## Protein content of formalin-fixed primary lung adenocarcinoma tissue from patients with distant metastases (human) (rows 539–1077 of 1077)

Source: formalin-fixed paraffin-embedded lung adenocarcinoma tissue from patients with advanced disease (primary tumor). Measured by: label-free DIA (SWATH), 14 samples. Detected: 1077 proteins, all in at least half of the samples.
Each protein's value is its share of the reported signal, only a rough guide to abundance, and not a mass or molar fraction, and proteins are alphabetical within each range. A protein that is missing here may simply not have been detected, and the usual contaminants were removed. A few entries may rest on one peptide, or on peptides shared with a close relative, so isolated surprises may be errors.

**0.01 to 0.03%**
AARS1 Alanine--tRNA ligase, cytoplasmic
ABCE1 ATP-binding cassette sub-family E member 1
ABHD14B Putative protein-lysine deacylase ABHD14B
ABRACL Costars family protein ABRACL
ACAA2 3-ketoacyl-CoA thiolase, mitochondrial
ACAT1 Acetyl-CoA acetyltransferase, mitochondrial
ACLY ATP-citrate synthase
ACO1 Cytoplasmic aconitate hydratase
ACOT13 Acyl-coenzyme A thioesterase 13
ACOT2/ACOT1 Acyl-coenzyme A thioesterase 2, mitochondrial
ACP1 Low molecular weight phosphotyrosine protein phosphatase
ACTN1 Alpha-actinin-1
ADH1B All-trans-retinol dehydrogenase [NAD(+)] ADH1B
ADK Adenosine kinase
AEBP1 Adipocyte enhancer-binding protein 1
AGRN Agrin
AHNAK Neuroblast differentiation-associated protein AHNAK
AIFM1 Apoptosis-inducing factor 1, mitochondrial
AIMP1 Aminoacyl tRNA synthase complex-interacting multifunctional protein 1
AK1 Adenylate kinase isoenzyme 1
AKR7A2 Aflatoxin B1 aldehyde reductase member 2
ALAD Delta-aminolevulinic acid dehydratase
ALDH4A1 Delta-1-pyrroline-5-carboxylate dehydrogenase, mitochondrial
ALDH6A1 Methylmalonate-semialdehyde/malonate-semialdehyde dehydrogenase [acylating], mitochondrial
ANXA7 Annexin A7
AP1B1 AP-1 complex subunit beta-1
APEH Acylamino-acid-releasing enzyme
APEX1 DNA repair nuclease/redox regulator APEX1
APOA1 Apolipoprotein A-I
APRT Adenine phosphoribosyltransferase
ARCN1 Coatomer subunit delta
ARF4 ADP-ribosylation factor 4
ARL8A/ARL8B ADP-ribosylation factor-like protein 8A
ARPC1B Actin-related protein 2/3 complex subunit 1B
ARPC2 Actin-related protein 2/3 complex subunit 2
ASL Argininosuccinate lyase
ASPN Asporin
ASS1 Argininosuccinate synthase
ATIC Bifunctional purine biosynthesis protein ATIC
ATP5MG ATP synthase F(0) complex subunit g, mitochondrial
ATP6V0D1 V-type proton ATPase subunit d 1
ATP6V1B2 V-type proton ATPase subunit B, brain isoform
ATP6V1G1 V-type proton ATPase subunit G 1
AZGP1 Zinc-alpha-2-glycoprotein
BOLA2 BolA-like protein 2
C11orf54 Ester hydrolase C11orf54
C1QA Complement C1q subcomponent subunit A
C1QB Complement C1q subcomponent subunit B
C1QBP Complement component 1 Q subcomponent-binding protein, mitochondrial
C1QC Complement C1q subcomponent subunit C
C4BPA C4b-binding protein alpha chain
C8G Complement component C8 gamma chain
CA3 Carbonic anhydrase 3
CALR Calreticulin
CAVIN1 Caveolae-associated protein 1
CCAR2 Cell cycle and apoptosis regulator protein 2
CCDC124 Coiled-coil domain-containing protein 124
CCT2 T-complex protein 1 subunit beta
CCT5 T-complex protein 1 subunit epsilon
CCT6A T-complex protein 1 subunit zeta
CCT7 T-complex protein 1 subunit eta
CD163 Scavenger receptor cysteine-rich type 1 protein M130
CD44 CD44 antigen
CD59 CD59 glycoprotein
CDC37 Hsp90 co-chaperone Cdc37
CDH1 Cadherin-1
CES1 Liver carboxylesterase 1
CFB Complement factor B
CFH Complement factor H
CHCHD3 MICOS complex subunit MIC19
CKB Creatine kinase B-type
CLTC Clathrin heavy chain 1
COL12A1 Collagen alpha-1(XII) chain
COL14A1 Collagen alpha-1(XIV) chain
COL18A1 Collagen alpha-1(XVIII) chain
COL1A1 Collagen alpha-1(I) chain
COMT Catechol O-methyltransferase
COPA Coatomer subunit alpha
COPB2 Coatomer subunit beta'
COPZ1 Coatomer subunit zeta-1
CPVL Probable serine carboxypeptidase CPVL
CRABP2 Cellular retinoic acid-binding protein 2
CREG1 Protein CREG1
CRIP1 Cysteine-rich protein 1
CRP C-reactive protein
CST3 Cystatin-C
CYC1 Cytochrome c1, heme protein, mitochondrial
CYRIB CYFIP-related Rac1 interactor B
DARS1 Aspartate--tRNA ligase, cytoplasmic
DCN Decorin
DDB1 DNA damage-binding protein 1
DDT D-dopachrome decarboxylase
DDX5 Probable ATP-dependent RNA helicase DDX5
DECR1 2,4-dienoyl-CoA reductase [(3E)-enoyl-CoA-producing], mitochondrial
DHX15 ATP-dependent RNA helicase DHX15
DLD Dihydrolipoyl dehydrogenase, mitochondrial
DPP3 Dipeptidyl peptidase 3
DPP7 Dipeptidyl peptidase 2
DTYMK Thymidylate kinase
DYNC1H1 Cytoplasmic dynein 1 heavy chain 1
DZIP1 Cilium assembly protein DZIP1
ECHS1 Enoyl-CoA hydratase, mitochondrial
ECI1 Enoyl-CoA delta isomerase 1, mitochondrial
EDF1 Endothelial differentiation-related factor 1
EFEMP1 EGF-containing fibulin-like extracellular matrix protein 1
EFHD2 EF-hand domain-containing protein D2
EIF2S3 Eukaryotic translation initiation factor 2 subunit 3
EIF3A Eukaryotic translation initiation factor 3 subunit A
EIF3B Eukaryotic translation initiation factor 3 subunit B
EIF3F Eukaryotic translation initiation factor 3 subunit F
EIF3I Eukaryotic translation initiation factor 3 subunit I
EIF4A2 Eukaryotic initiation factor 4A-II
EIF4H Eukaryotic translation initiation factor 4H
ENO2 Gamma-enolase
EPDR1 Mammalian ependymin-related protein 1
EPRS1 Bifunctional glutamate/proline--tRNA ligase
ERGIC1 Endoplasmic reticulum-Golgi intermediate compartment protein 1
ERO1A ERO1-like protein alpha
ERP44 Endoplasmic reticulum resident protein 44
ESD S-formylglutathione hydrolase
ETF1 Eukaryotic peptide chain release factor subunit 1
ETFA Electron transfer flavoprotein subunit alpha, mitochondrial
ETHE1 Persulfide dioxygenase ETHE1, mitochondrial
EWSR1 RNA-binding protein EWS
F13A1 Coagulation factor XIII A chain
F2 Prothrombin
FABP4 Fatty acid-binding protein, adipocyte
FABP5 Fatty acid-binding protein 5
FAH Fumarylacetoacetase
FARSB Phenylalanine--tRNA ligase beta subunit
FASN Fatty acid synthase
FBLN2 Fibulin-2
FERMT3 Fermitin family homolog 3
FKBP4 Peptidyl-prolyl cis-trans isomerase FKBP4
FLNB Filamin-B
FUBP1 Far upstream element-binding protein 1
FUS RNA-binding protein FUS
GALK1 Galactokinase
GDI1 Rab GDP dissociation inhibitor alpha
GLB1 Beta-galactosidase
GLIPR2 Golgi-associated plant pathogenesis-related protein 1
GLOD4 Glyoxalase domain-containing protein 4
GLRX Glutaredoxin-1
GMFG Glia maturation factor gamma
GMPPB Mannose-1-phosphate guanylyltransferase catalytic subunit beta
GOT1 Aspartate aminotransferase, cytoplasmic
GOT2 Aspartate aminotransferase, mitochondrial
GPD2 Glycerol-3-phosphate dehydrogenase, mitochondrial
GPX3 Glutathione peroxidase 3
GRB2 Growth factor receptor-bound protein 2
GRN Progranulin
GSR Glutathione reductase, mitochondrial
GSS Glutathione synthetase
GUSB Beta-glucuronidase
H2AC4/H2AC25/H2AC6 Histone H2A type 1-B/E
HADHA Trifunctional enzyme subunit alpha, mitochondrial
HARS1 Histidine--tRNA ligase, cytoplasmic
HDGF Hepatoma-derived growth factor
HEBP1 Heme-binding protein 1
HEXA Beta-hexosaminidase subunit alpha
HIBADH 3-hydroxyisobutyrate dehydrogenase, mitochondrial
HINT1 Adenosine 5'-monophosphoramidase HINT1
HLA-B HLA class I histocompatibility antigen, B alpha chain
HLA-DRA HLA class II histocompatibility antigen, DR alpha chain
HMGB1 High mobility group protein B1
HNRNPA0 Heterogeneous nuclear ribonucleoprotein A0
HNRNPA3 Heterogeneous nuclear ribonucleoprotein A3
HNRNPF Heterogeneous nuclear ribonucleoprotein F
HNRNPL Heterogeneous nuclear ribonucleoprotein L
HNRNPUL1 Heterogeneous nuclear ribonucleoprotein U-like protein 1
HPRT1 Hypoxanthine-guanine phosphoribosyltransferase
HRG Histidine-rich glycoprotein
HSD17B10 3-hydroxyacyl-CoA dehydrogenase type-2
HSPA4 Heat shock 70 kDa protein 4
HSPH1 Heat shock protein 105 kDa
ICAM1 Intercellular adhesion molecule 1
IFITM1/IFITM3/IFITM2 Interferon-induced transmembrane protein 1
IGHV3-21/IGHV3-11/IGHV3-48/… Immunoglobulin heavy variable 3-21
IGHV3-23/IGHV3-30/IGHV3-30-5 Immunoglobulin heavy variable 3-23
IGHV4-4/IGHV4-30-2/IGHV4-61/… Immunoglobulin heavy variable 4-4
IGLV3-9/IGLV3-21 Immunoglobulin lambda variable 3-9
ILF2 Interleukin enhancer-binding factor 2
ILF3 Interleukin enhancer-binding factor 3
IQCB1 IQ calmodulin-binding motif-containing protein 1
IQGAP1 Ras GTPase-activating-like protein IQGAP1
ITGA3 Integrin alpha-3
ITGA5 Integrin alpha-5
ITGAM Integrin alpha-M
ITGB2 Integrin beta-2
ITIH1 Inter-alpha-trypsin inhibitor heavy chain H1
IVD Isovaleryl-CoA dehydrogenase, mitochondrial
KHSRP Far upstream element-binding protein 2
KPNB1 Importin subunit beta-1
LAMA5 Laminin subunit alpha-5
LAMB1 Laminin subunit beta-1
LCN2 Neutrophil gelatinase-associated lipocalin
LGALS1 Galectin-1
LHPP Phospholysine phosphohistidine inorganic pyrophosphate phosphatase
LMAN1 Protein ERGIC-53
LMAN2 Vesicular integral-membrane protein VIP36
LRG1 Leucine-rich alpha-2-glycoprotein
LRP1 Prolow-density lipoprotein receptor-related protein 1
LRRC47 Leucine-rich repeat-containing protein 47
LSM3 U6 snRNA-associated Sm-like protein LSm3
LSM7 U6 snRNA-associated Sm-like protein LSm7
LSM8 U6 snRNA-associated Sm-like protein LSm8
LYPLA2 Acyl-protein thioesterase 2
M6PR Cation-dependent mannose-6-phosphate receptor
MACROH2A2 Core histone macro-H2A.2
MAL2 Protein MAL2
MAT2A S-adenosylmethionine synthase isoform type-2
MAT2B Methionine adenosyltransferase 2 subunit beta
MATR3 Matrin-3
MCCC2 Methylcrotonoyl-CoA carboxylase beta chain, mitochondrial
MGST1 Microsomal glutathione S-transferase 1
MICU1 Calcium uptake protein 1, mitochondrial
MTHFD1 C-1-tetrahydrofolate synthase, cytoplasmic
MUC1 Mucin-1
MUC5B Mucin-5B
MYDGF Myeloid-derived growth factor
MYH10 Myosin-10
MYOF Myoferlin
NACA Nascent polypeptide-associated complex subunit alpha, muscle-specific form
NAPRT Nicotinate phosphoribosyltransferase
NARS1 Asparagine--tRNA ligase, cytoplasmic
NDRG1 Protein NDRG1
NDUFA2 NADH dehydrogenase [ubiquinone] 1 alpha subcomplex subunit 2
NDUFB4 NADH dehydrogenase [ubiquinone] 1 beta subcomplex subunit 4
NDUFS3 NADH dehydrogenase [ubiquinone] iron-sulfur protein 3, mitochondrial
NIBAN2 Protein Niban 2
NID1 Nidogen-1
NID2 Nidogen-2
NIPSNAP1 Protein NipSnap homolog 1
NME3 Nucleoside diphosphate kinase 3
NNMT Nicotinamide N-methyltransferase
NONO Non-POU domain-containing octamer-binding protein
NPEPPS Puromycin-sensitive aminopeptidase
NUDT5 ADP-sugar pyrophosphatase
OGDH 2-oxoglutarate dehydrogenase complex component E1
ORM2 Alpha-1-acid glycoprotein 2
PABPC4 Polyadenylate-binding protein 4
PAICS Bifunctional phosphoribosylaminoimidazole carboxylase/phosphoribosylaminoimidazole succinocarboxamide synthetase
PARP1 Poly [ADP-ribose] polymerase 1
PCBD1 Pterin-4-alpha-carbinolamine dehydratase
PCNA Proliferating cell nuclear antigen
PCYOX1 Prenylcysteine oxidase 1
PDAP1 28 kDa heat- and acid-stable phosphoprotein
PDHA1 Pyruvate dehydrogenase E1 component subunit alpha, somatic form, mitochondrial
PDHB Pyruvate dehydrogenase E1 component subunit beta, mitochondrial
PDXK Pyridoxal kinase
PFN2 Profilin-2
PGAM5 Serine/threonine-protein phosphatase PGAM5, mitochondrial
PGRMC1 Membrane-associated progesterone receptor component 1
PGRMC2 Membrane-associated progesterone receptor component 2
PHF5A PHD finger-like domain-containing protein 5A
PHGDH D-3-phosphoglycerate dehydrogenase
PLBD1 Phospholipase B-like 1
PLS3 Plastin-3
PPP1CA Serine/threonine-protein phosphatase PP1-alpha catalytic subunit
PPP1CB Serine/threonine-protein phosphatase PP1-beta catalytic subunit
PPT1 Palmitoyl-protein thioesterase 1
PRMT1 Protein arginine N-methyltransferase 1
PSMA7 Proteasome subunit alpha type-7
PSMB1 Proteasome subunit beta type-1
PSMB10 Proteasome subunit beta type-10
PSMB5 Proteasome subunit beta type-5
PSMB7 Proteasome subunit beta type-7
PSMB8 Proteasome subunit beta type-8
PSMC6 26S proteasome regulatory subunit 10B
PSMD3 26S proteasome non-ATPase regulatory subunit 3
PSME2 Proteasome activator complex subunit 2
PSME3 Proteasome activator complex subunit 3
PTGES3 Prostaglandin E synthase 3
PYGB Glycogen phosphorylase, brain form
QARS1 Glutamine--tRNA ligase
QPRT Nicotinate-nucleotide pyrophosphorylase [carboxylating]
RAB2A Ras-related protein Rab-2A
RAB6A Ras-related protein Rab-6A
RAC2 Ras-related C3 botulinum toxin substrate 2
RBMX RNA-binding motif protein, X chromosome
RBP4 Retinol-binding protein 4
RHOC Rho-related GTP-binding protein RhoC
RNASE3 Eosinophil cationic protein
RNPEP Aminopeptidase B
RNPS1 RNA-binding protein with serine-rich domain 1
RO60 RNA-binding protein RO60
RPL21 Large ribosomal subunit protein eL21
RPL28 Large ribosomal subunit protein eL28
RPL32 Large ribosomal subunit protein eL32
RPL35 Large ribosomal subunit protein uL29
RPL36A/RPL36AL Large ribosomal subunit protein eL42
RPL37A Large ribosomal subunit protein eL43
RPLP2 Large ribosomal subunit protein P2
RPN1 Dolichyl-diphosphooligosaccharide--protein glycosyltransferase subunit 1
RPS15 Small ribosomal subunit protein uS19
RPS17 Small ribosomal subunit protein eS17
RRBP1 Ribosome-binding protein 1
RUVBL1 RuvB-like 1
SARNP SAP domain-containing ribonucleoprotein
SARS1 Serine--tRNA ligase, cytoplasmic
SDHA Succinate dehydrogenase [ubiquinone] flavoprotein subunit, mitochondrial
SEC22B Vesicle-trafficking protein SEC22b
SEC23A/SEC23B Protein transport protein Sec23A
SEC31A Protein transport protein Sec31A
SEPTIN11 Septin-11
SEPTIN9 Septin-9
SERPINB9 Serpin B9
SERPINC1 Antithrombin-III
SERPINF1 Pigment epithelium-derived factor
SF3B3 Splicing factor 3B subunit 3
SF3B6 Splicing factor 3B subunit 6
SFN 14-3-3 protein sigma
SGSH N-sulphoglucosamine sulphohydrolase
SH3BGRL Adapter SH3BGRL
SLC25A13 Electrogenic aspartate/glutamate antiporter SLC25A13, mitochondrial
SLC2A1 Solute carrier family 2, facilitated glucose transporter member 1
SLIRP SRA stem-loop-interacting RNA-binding protein, mitochondrial
SNRPE Small nuclear ribonucleoprotein E
SNRPF Small nuclear ribonucleoprotein F
SNX12 Sorting nexin-12
SOD1 Superoxide dismutase [Cu-Zn]
SORD Sorbitol dehydrogenase
SPTAN1 Spectrin alpha chain, non-erythrocytic 1
SPTBN1 Spectrin beta chain, non-erythrocytic 1
SQOR Sulfide:quinone oxidoreductase, mitochondrial
SRP9 Signal recognition particle 9 kDa protein
SRSF10 Serine/arginine-rich splicing factor 10
SRSF9 Serine/arginine-rich splicing factor 9
SSRP1 FACT complex subunit SSRP1
ST13/ST13P5 Hsc70-interacting protein
STAT1 Signal transducer and activator of transcription 1-alpha/beta
STIP1 Stress-induced-phosphoprotein 1
STOML2 Stomatin-like protein 2, mitochondrial
SYPL1 Synaptophysin-like protein 1
TACSTD2 Tumor-associated calcium signal transducer 2
TARDBP TAR DNA-binding protein 43
TARS1 Threonine--tRNA ligase 1, cytoplasmic
TBCA Tubulin-specific chaperone A
TES Testin
TFAM Transcription factor A, mitochondrial
TFRC Transferrin receptor protein 1
THBS2 Thrombospondin-2
THY1 Thy-1 membrane glycoprotein
TLN1 Talin-1
TMOD3 Tropomodulin-3
TMX1 Thioredoxin-related transmembrane protein 1
TOLLIP Toll-interacting protein
TP53I3 Quinone oxidoreductase PIG3
TPT1 Translationally-controlled tumor protein
TRA2A Transformer-2 protein homolog alpha
TRA2B Transformer-2 protein homolog beta
TRAPPC3 Trafficking protein particle complex subunit 3
TSN Translin
TST Thiosulfate sulfurtransferase
TSTD1 Thiosulfate:glutathione sulfurtransferase
TTR Transthyretin
TXNDC17 Thioredoxin domain-containing protein 17
UBE2M NEDD8-conjugating enzyme Ubc12
UCHL1 Ubiquitin carboxyl-terminal hydrolase isozyme L1
UQCRC2 Cytochrome b-c1 complex subunit 2, mitochondrial
USO1 General vesicular transport factor p115
USP14 Ubiquitin carboxyl-terminal hydrolase 14
VAPA Vesicle-associated membrane protein-associated protein A
VASP Vasodilator-stimulated phosphoprotein
WARS1 Tryptophan--tRNA ligase, cytoplasmic
XRCC5 X-ray repair cross-complementing protein 5
YWHAQ 14-3-3 protein theta

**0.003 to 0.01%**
ABHD11 sn-1-specific diacylglycerol lipase ABHD11
ABI1 Abl interactor 1
ACADM Medium-chain specific acyl-CoA dehydrogenase, mitochondrial
ACADVL Very long-chain specific acyl-CoA dehydrogenase, mitochondrial
ACP5 Tartrate-resistant acid phosphatase type 5
ACTA2 Actin, aortic smooth muscle
ADSL Adenylosuccinate lyase
AGPAT1 1-acyl-sn-glycerol-3-phosphate acyltransferase alpha
AHCYL1/AHCYL2 S-adenosylhomocysteine hydrolase-like protein 1
AKR1C3 Aldo-keto reductase family 1 member C3
ALDH16A1 Aldehyde dehydrogenase family 16 member A1
ALDH3A2 Aldehyde dehydrogenase family 3 member A2
APOH Beta-2-glycoprotein 1
ARG1 Arginase-1
ARL6IP5 PRA1 family protein 3
ATP1B1 Sodium/potassium-transporting ATPase subunit beta-1
ATP2A2 Sarcoplasmic/endoplasmic reticulum calcium ATPase 2
ATP5PD ATP synthase peripheral stalk subunit d, mitochondrial
ATP6V1E1 V-type proton ATPase subunit E 1
B2M Beta-2-microglobulin
BAX Apoptosis regulator BAX
BDH2 Dehydrogenase/reductase SDR family member 6
BUB3 Mitotic checkpoint protein BUB3
CALD1 Caldesmon
CAPS Calcyphosin
CBX3 Chromobox protein homolog 3
CD14 Monocyte differentiation antigen CD14
CLIC1 Chloride intracellular channel protein 1
CMBL Carboxymethylenebutenolidase homolog
CNN2 Calponin-2
CNPY2 Protein canopy homolog 2
COLGALT1 Procollagen galactosyltransferase 1
COPG1 Coatomer subunit gamma-1
COPS8 COP9 signalosome complex subunit 8
COX4I1 Cytochrome c oxidase subunit 4 isoform 1, mitochondrial
COX6B1 Cytochrome c oxidase subunit 6B1
CPA3 Mast cell carboxypeptidase A
CPS1 Carbamoyl-phosphate synthase [ammonia], mitochondrial
CTSA Lysosomal protective protein
CTSL Procathepsin L
CYB5A Cytochrome b5
DDX1 ATP-dependent RNA helicase DDX1
DIABLO Diablo IAP-binding mitochondrial protein
DNAJA1 DnaJ homolog subfamily A member 1
DPM3 Dolichol-phosphate mannosyltransferase subunit 3
DPP4 Dipeptidyl peptidase 4
DSP Desmoplakin
DUSP23 Dual specificity protein phosphatase 23
DUT Deoxyuridine 5'-triphosphate nucleotidohydrolase, mitochondrial
EIF3D Eukaryotic translation initiation factor 3 subunit D
EIF3E Eukaryotic translation initiation factor 3 subunit E
EMD Emerin
ERAP1 Endoplasmic reticulum aminopeptidase 1
FABP1 Fatty acid-binding protein, liver
FBL rRNA 2'-O-methyltransferase fibrillarin
FCER1G High affinity immunoglobulin epsilon receptor subunit gamma
FH Fumarate hydratase, mitochondrial
GARS1 Glycine--tRNA ligase
GC Vitamin D-binding protein
GGH Gamma-glutamyl hydrolase
GLA Alpha-galactosidase A
GLUL Glutamine synthetase
GRHPR Glyoxylate reductase/hydroxypyruvate reductase
H1-10 Histone H1.10
HMGA1 High mobility group protein HMG-I/HMG-Y
HMGB2 High mobility group protein B2
HNRNPAB Heterogeneous nuclear ribonucleoprotein A/B
HSDL2 Hydroxysteroid dehydrogenase-like protein 2
HTRA2 Serine protease HTRA2, mitochondrial
IDH3A Isocitrate dehydrogenase [NAD] subunit alpha, mitochondrial
IFI30 Gamma-interferon-inducible lysosomal thiol reductase
IGFBP3 Insulin-like growth factor-binding protein 3
IMPA1 Inositol monophosphatase 1
ITGA6 Integrin alpha-6
ITIH4 Inter-alpha-trypsin inhibitor heavy chain H4
LAMB2 Laminin subunit beta-2
LAMTOR1 Ragulator complex protein LAMTOR1
LMNB1 Lamin-B1
LSM6 U6 snRNA-associated Sm-like protein LSm6
MAN2B1 Lysosomal alpha-mannosidase
MAP4 Microtubule-associated protein 4
MFAP4 Microfibril-associated glycoprotein 4
MFGE8 Lactadherin
MMP9 Matrix metalloproteinase-9
MRPS28 Small ribosomal subunit protein bS1m
MTA2 Metastasis-associated protein MTA2
MTAP S-methyl-5'-thioadenosine phosphorylase
MTDH Protein LYRIC
MYLK Myosin light chain kinase, smooth muscle
NAP1L4 Nucleosome assembly protein 1-like 4
NDUFA13 NADH dehydrogenase [ubiquinone] 1 alpha subcomplex subunit 13
NDUFV1 NADH dehydrogenase [ubiquinone] flavoprotein 1, mitochondrial
NME1 Nucleoside diphosphate kinase A
NOP56 Nucleolar protein 56
NPC2 NPC intracellular cholesterol transporter 2
NUCKS1 Nuclear ubiquitous casein and cyclin-dependent kinase substrate 1
NUDC Nuclear migration protein nudC
P4HA1 Prolyl 4-hydroxylase subunit alpha-1
PACSIN2 Protein kinase C and casein kinase substrate in neurons protein 2
PGM2 Phosphopentomutase
PGM3 Phosphoacetylglucosamine mutase
PIGR Polymeric immunoglobulin receptor
PLG Plasminogen
PLOD3 Multifunctional procollagen lysine hydroxylase and glycosyltransferase LH3
PLTP Phospholipid transfer protein
PREP Prolyl endopeptidase
PRG2 Bone marrow proteoglycan
PRKAR2A cAMP-dependent protein kinase type II-alpha regulatory subunit
PRKDC DNA-dependent protein kinase catalytic subunit
PSMC3 26S proteasome regulatory subunit 6A
PSMD2 26S proteasome non-ATPase regulatory subunit 2
PSMD4 26S proteasome non-ATPase regulatory subunit 4
PTBP1 Polypyrimidine tract-binding protein 1
PTGR1 Prostaglandin reductase 1
PYCR1 Pyrroline-5-carboxylate reductase 1, mitochondrial
QDPR Dihydropteridine reductase
RAB10 Ras-related protein Rab-10
RAB14 Ras-related protein Rab-14
RAB18 Ras-related protein Rab-18
RBM39 RNA-binding protein 39
RIDA 2-iminobutanoate/2-iminopropanoate deaminase
RNASE2 Non-secretory ribonuclease
RPN2 Dolichyl-diphosphooligosaccharide--protein glycosyltransferase subunit 2
RPS27 Small ribosomal subunit protein eS27
RTCB RNA-splicing ligase RtcB homolog
S100A11 Protein S100-A11
S100P Protein S100-P
SAMHD1 Deoxynucleoside triphosphate triphosphohydrolase SAMHD1
SAR1A/SAR1B Small COPII coat GTPase SAR1A
SEC13 Protein SEC13 homolog
SFTPA2/SFTPA1 Pulmonary surfactant-associated protein A2
SPR Sepiapterin reductase
SUCLG2 Succinate--CoA ligase [GDP-forming] subunit beta, mitochondrial
TBCB Tubulin-folding cofactor B
TBR1 T-box brain protein 1
TINAGL1 Tubulointerstitial nephritis antigen-like
TKFC Triokinase/FMN cyclase
TMED10 Transmembrane emp24 domain-containing protein 10
TPD52L2 Tumor protein D54
TPM1 Tropomyosin alpha-1 chain
TPM2 Tropomyosin beta chain
TUBB3 Tubulin beta-3 chain
TXNL1 Thioredoxin-like protein 1
TXNRD1 Thioredoxin reductase 1, cytoplasmic
UBE2L6 Ubiquitin/ISG15-conjugating enzyme E2 L6
UBE2V2 Ubiquitin-conjugating enzyme E2 variant 2
UGGT1 UDP-glucose:glycoprotein glucosyltransferase 1
UQCRB Cytochrome b-c1 complex subunit 7
UQCRH Cytochrome b-c1 complex subunit 6, mitochondrial
USP5 Ubiquitin carboxyl-terminal hydrolase 5
VAMP2/VAMP3 Vesicle-associated membrane protein 2
VAMP8 Vesicle-associated membrane protein 8
VBP1 Prefoldin subunit 3
VWF von Willebrand factor
YBX1 Y-box-binding protein 1

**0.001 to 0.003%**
ALDOB Fructose-bisphosphate aldolase B
CMPK1 UMP-CMP kinase
CRYAB Alpha-crystallin B chain
CSE1L Exportin-2
FLNC Filamin-C
FN3KRP Ketosamine-3-kinase
GAR1 H/ACA ribonucleoprotein complex subunit 1
HMGN2/HMGN3 Non-histone chromosomal protein HMG-17
HTRA1 Serine protease HTRA1
JUP Junction plakoglobin
POTEKP Putative beta-actin-like protein 3
SCIN Scinderin
SQSTM1 Sequestosome-1
TIAL1 Nucleolysin TIAR
TMT1A Thiol S-methyltransferase TMT1A
UROD Uroporphyrinogen decarboxylase

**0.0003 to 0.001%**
PSCA Prostate stem cell antigen